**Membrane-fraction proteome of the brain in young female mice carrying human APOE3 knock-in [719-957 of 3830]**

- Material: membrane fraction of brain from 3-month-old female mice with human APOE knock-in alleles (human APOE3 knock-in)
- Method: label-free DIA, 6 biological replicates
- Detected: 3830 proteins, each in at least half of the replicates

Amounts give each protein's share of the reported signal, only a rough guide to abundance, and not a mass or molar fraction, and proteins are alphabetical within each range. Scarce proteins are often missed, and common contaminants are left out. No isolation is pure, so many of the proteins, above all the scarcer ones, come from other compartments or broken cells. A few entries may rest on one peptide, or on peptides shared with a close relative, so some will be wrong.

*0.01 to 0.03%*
gene	name
Abhd12	Lysophosphatidylserine lipase ABHD12
Acaa1a	3-ketoacyl-CoA thiolase A, peroxisomal
Acaa2	3-ketoacyl-CoA thiolase, mitochondrial
Acad9	Complex I assembly factor ACAD9, mitochondrial
Acsbg1	Long-chain-fatty-acid--CoA ligase ACSBG1
Actg2	Actin, gamma-enteric smooth muscle
Actr3b	Actin-related protein 3B
Add3	Gamma-adducin
Adgrl1	Adhesion G protein-coupled receptor L1
Ajm1	Apical junction component 1 homolog
Alb	Albumin
Aldh6a1	Methylmalonate-semialdehyde/malonate-semialdehyde dehydrogenase [acylating], mitochondrial
Ank3	Ankyrin-3
Anxa7	Annexin A7
Apmap	Adipocyte plasma membrane-associated protein
Aqp4	Aquaporin-4
Arf6	ADP-ribosylation factor 6
Arrb1	Beta-arrestin-1
Atad3a	ATPase family AAA domain-containing protein 3A
Atp2a1	Sarcoplasmic/endoplasmic reticulum calcium ATPase 1
Atp5f1d	ATP synthase F(1) complex subunit delta, mitochondrial
Atp6v1g1	V-type proton ATPase subunit G 1
Atp8a1	Phospholipid-transporting ATPase IA
Bphl	Serine hydrolase BPHL
Ca4	Carbonic anhydrase 4
Cacnb4	Voltage-dependent L-type calcium channel subunit beta-4
Cadm1	Cell adhesion molecule 1
Cadps	Calcium-dependent secretion activator 1
Calb2	Calretinin
Cap1	Adenylyl cyclase-associated protein 1
Cap2	Adenylyl cyclase-associated protein 2
Caskin1	Caskin-1
Ccny	Cyclin-Y
Cct2	T-complex protein 1 subunit beta
Cct5	T-complex protein 1 subunit epsilon
Cct6a	T-complex protein 1 subunit zeta
Cd200	OX-2 membrane glycoprotein
Celf2	CUGBP Elav-like family member 2
Cenpv	Centromere protein V
Cep170b	Centrosomal protein of 170 kDa protein B
Chchd6	MICOS complex subunit Mic25
Ckap5	Cytoskeleton-associated protein 5
Cmpk1	UMP-CMP kinase
Cntn2	Contactin-2
Col1a1	Collagen alpha-1(I) chain
Comtd1	Catechol O-methyltransferase domain-containing protein 1
Coro2b	Coronin-2B
Cox7a2	Cytochrome c oxidase subunit 7A2, mitochondrial
Cryab	Alpha-crystallin B chain
Ctbp1	C-terminal-binding protein 1
Cyrib	CYFIP-related Rac1 interactor B
Cyth2	Cytohesin-2
Dctn1	Dynactin subunit 1
Ddah1	N(G),N(G)-dimethylarginine dimethylaminohydrolase 1
Ddx17	Probable ATP-dependent RNA helicase DDX17
Ddx3x	ATP-dependent RNA helicase DDX3X
Decr1	2,4-dienoyl-CoA reductase [(3E)-enoyl-CoA-producing], mitochondrial
Des	Desmin
Dmxl2	DmX-like protein 2
Dnajc6	Auxilin
Dynlrb1	Dynein light chain roadblock-type 1
Eef1b	Elongation factor 1-beta
Eef2	Elongation factor 2
Ehd1	EH domain-containing protein 1
Ehd3	EH domain-containing protein 3
Elmo2	Engulfment and cell motility protein 2
Elp1	Elongator complex protein 1
Enpp6	Glycerophosphocholine cholinephosphodiesterase ENPP6
Eps15l1	Epidermal growth factor receptor substrate 15-like 1
Erlin2	Erlin-2
Erp29	Endoplasmic reticulum resident protein 29
Etfdh	Electron transfer flavoprotein-ubiquinone oxidoreductase, mitochondrial
Exog	Nuclease EXOG, mitochondrial
Fahd2a	Oxaloacetate tautomerase Fahd2a, mitochondrial
Fbl	rRNA 2'-O-methyltransferase fibrillarin
Fbxo2	F-box only protein 2
Fech	Ferrochelatase, mitochondrial
Fis1	Mitochondrial fission 1 protein
Fkbp8	Peptidyl-prolyl cis-trans isomerase FKBP8
Flot1	Flotillin-1
Flot2	Flotillin-2
Fscn1	Fascin
Fundc2	FUN14 domain-containing protein 2
Fxyd6	FXYD domain-containing ion transport regulator 6
Gabrb2	Gamma-aminobutyric acid receptor subunit beta-2
Gabrg2	Gamma-aminobutyric acid receptor subunit gamma-2
Get3	ATPase GET3
Glo1	Lactoylglutathione lyase
Gnal	Guanine nucleotide-binding protein G(olf) subunit alpha
Gnas	Guanine nucleotide-binding protein G(s) subunit alpha isoforms short
Gnb5	Guanine nucleotide-binding protein subunit beta-5
Gng12	Guanine nucleotide-binding protein G(I)/G(S)/G(O) subunit gamma-12
Gphn	Gephyrin
Gpx4	Phospholipid hydroperoxide glutathione peroxidase GPX4
Grhpr	Glyoxylate reductase/hydroxypyruvate reductase
Hibadh	3-hydroxyisobutyrate dehydrogenase, mitochondrial
Hmox2	Heme oxygenase 2
Hnrnpa0	Heterogeneous nuclear ribonucleoprotein A0
Hnrnpab	Heterogeneous nuclear ribonucleoprotein A/B
Hnrnph2	Heterogeneous nuclear ribonucleoprotein H2
Hyou1	Hypoxia up-regulated protein 1
Iars2	Isoleucine--tRNA ligase, mitochondrial
Idh2	Isocitrate dehydrogenase [NADP], mitochondrial
Iqsec1	IQ motif and SEC7 domain-containing protein 1
Iqsec2	IQ motif and SEC7 domain-containing protein 2
Jup	Junction plakoglobin
Kcnc3	Voltage-gated potassium channel KCNC3
Kcnj10	ATP-sensitive inward rectifier potassium channel 10
Kcnma1	Calcium-activated potassium channel subunit alpha-1
Kgd4	Alpha-ketoglutarate dehydrogenase component 4
Khdrbs1	KH domain-containing, RNA-binding, signal transduction-associated protein 1
Khsrp	Far upstream element-binding protein 2
Kpnb1	Importin subunit beta-1
Kras	GTPase KRas
Lamb2	Laminin subunit beta-2
Lancl2	LanC-like protein 2
Lasp1	LIM and SH3 domain protein 1
Lin7a	Protein lin-7 homolog A
Lingo1	Leucine-rich repeat and immunoglobulin-like domain-containing nogo receptor-interacting protein 1
Lmnb2	Lamin-B2
Lrpprc	Leucine-rich PPR motif-containing protein, mitochondrial
Lrrc59	Leucine-rich repeat-containing protein 59
Maob	Amine oxidase [flavin-containing] B
Map1lc3a	Microtubule-associated protein 1 light chain 3 alpha
Map2k1	Dual specificity mitogen-activated protein kinase kinase 1
Mapk1	Mitogen-activated protein kinase 1
Mapre3	Microtubule-associated protein RP/EB family member 3
Mink1	Misshapen-like kinase 1
Mt-Cyb	Cytochrome b
Mtarc2	Mitochondrial amidoxime reducing component 2
Mtcl3	Microtubule cross-linking factor 3
Mtdh	Protein LYRIC
Mtx1	Metaxin-1
Myh9	Myosin-9
Mylk	Myosin light chain kinase, smooth muscle
Ncan	Neurocan core protein
Nceh1	Neutral cholesterol ester hydrolase 1
Ncl	Nucleolin
Ncs1	Neuronal calcium sensor 1
Ndrg3	Protein NDRG3
Ndufa5	NADH dehydrogenase [ubiquinone] 1 alpha subcomplex subunit 5
Ndufb1	NADH dehydrogenase [ubiquinone] 1 beta subcomplex subunit 1
Ndufb7	NADH dehydrogenase [ubiquinone] 1 beta subcomplex subunit 7
Ndufs5	NADH dehydrogenase [ubiquinone] iron-sulfur protein 5
Nlgn3	Neuroligin-3
Nop56	Nucleolar protein 56
Nptx1	Neuronal pentraxin-1
Nrcam	Neuronal cell adhesion molecule
Numbl	Numb-like protein
Nup93	Nuclear pore complex protein Nup93
Opa3	Optic atrophy 3 protein homolog
Otub1	Ubiquitin thioesterase OTUB1
Pafah1b1	Platelet-activating factor acetylhydrolase IB subunit beta
Pclo	Protein piccolo
Pcp4	Calmodulin regulator protein PCP4
Pcyox1	Prenylcysteine oxidase 1
Pdcd6	Programmed cell death protein 6
Pdia6	Protein disulfide-isomerase A6
Pdk3	[Pyruvate dehydrogenase (acetyl-transferring)] kinase isozyme 3, mitochondrial
Pfdn2	Prefoldin subunit 2
Pfn1	Profilin-1
Pi4ka	Phosphatidylinositol 4-kinase alpha
Plppr4	Phospholipid phosphatase-related protein type 4
Por	NADPH--cytochrome P450 reductase
Ppp1cb	Serine/threonine-protein phosphatase PP1-beta catalytic subunit
Ppp2cb	Serine/threonine-protein phosphatase 2A catalytic subunit beta isoform
Ppp3cc	Serine/threonine-protein phosphatase 2B catalytic subunit gamma isoform
Ppp3r1	Calcineurin subunit B type 1
Praf2	PRA1 family protein 2
Prkaca	cAMP-dependent protein kinase catalytic subunit alpha
Prrt1	Proline-rich transmembrane protein 1
Rabl3	Rab-like protein 3
Rac3	Ras-related C3 botulinum toxin substrate 3
Rap2c	Ras-related protein Rap-2c
Rhot1	Mitochondrial Rho GTPase 1
Rida	2-iminobutanoate/2-iminopropanoate deaminase
Rogdi	Protein rogdi homolog
Rpl13a	Large ribosomal subunit protein uL13
Rpl15	Large ribosomal subunit protein eL15
Rpl18a	Large ribosomal subunit protein eL20
Rpl23	Large ribosomal subunit protein uL14
Rpl23a	Large ribosomal subunit protein uL23
Rpl24	Large ribosomal subunit protein eL24
Rpl31	Large ribosomal subunit protein eL31
Rpl36	Large ribosomal subunit protein eL36
Rpl38	Large ribosomal subunit protein eL38
Rpl9	Large ribosomal subunit protein uL6
Rplp0	Large ribosomal subunit protein uL10
Rpn2	Dolichyl-diphosphooligosaccharide--protein glycosyltransferase subunit 2
Rps12	Small ribosomal subunit protein eS12
Rps15a	Small ribosomal subunit protein uS8
Rps23	Small ribosomal subunit protein uS12
Rps28	Small ribosomal subunit protein eS28
Rps3a	Small ribosomal subunit protein eS1
Sacm1l	Phosphatidylinositol-3-phosphatase SAC1
Scamp1	Secretory carrier-associated membrane protein 1
Scn2a	Sodium channel protein type 2 subunit alpha
Sec22b	Vesicle-trafficking protein SEC22b
Septin2	Septin-2
Septin9	Septin-9
Sgip1	SH3-containing GRB2-like protein 3-interacting protein 1
Sh3glb2	Endophilin-B2
Shank1	SH3 and multiple ankyrin repeat domains protein 1
Shank3	SH3 and multiple ankyrin repeat domains protein 3
Shisa4	Protein shisa-4
Slc1a6	Excitatory amino acid transporter 4
Slc25a1	Tricarboxylate transport protein, mitochondrial
Slc25a18	Mitochondrial glutamate carrier 2
Slc38a3	Sodium-coupled neutral amino acid transporter 3
Slc4a10	Sodium-driven chloride bicarbonate exchanger
Slc6a17	Sodium-dependent neutral amino acid transporter SLC6A17
Slc6a9	Sodium- and chloride-dependent glycine transporter 1
Slc8a1	Sodium/calcium exchanger 1
Snrpd1	Small nuclear ribonucleoprotein Sm D1
Src	Proto-oncogene tyrosine-protein kinase Src
St13	Hsc70-interacting protein
Stmn1	Stathmin
Stum	Protein stum homolog
Stx7	Syntaxin-7
Syt12	Synaptotagmin-12
Syt7	Synaptotagmin-7
Tcp1	T-complex protein 1 subunit alpha
Tecr	Very-long-chain enoyl-CoA reductase
Tenm2	Teneurin-2
Timm50	Mitochondrial import inner membrane translocase subunit TIM50
Tln2	Talin-2
Tmem30a	Cell cycle control protein 50A
Tmx4	Thioredoxin-related transmembrane protein 4
Tnik	Traf2 and NCK-interacting protein kinase
Tomm22	Mitochondrial import receptor subunit TOM22 homolog
Tomm40	Mitochondrial import receptor subunit TOM40 homolog
Tspan7	Tetraspanin-7
Txn	Thioredoxin
Ube2v2	Ubiquitin-conjugating enzyme E2 variant 2
Usp5	Ubiquitin carboxyl-terminal hydrolase 5
Vcan	Versican core protein
Vps26b	Vacuolar protein sorting-associated protein 26B
Wasf1	Actin-binding protein WASF1
Wasf3	Actin-binding protein WASF3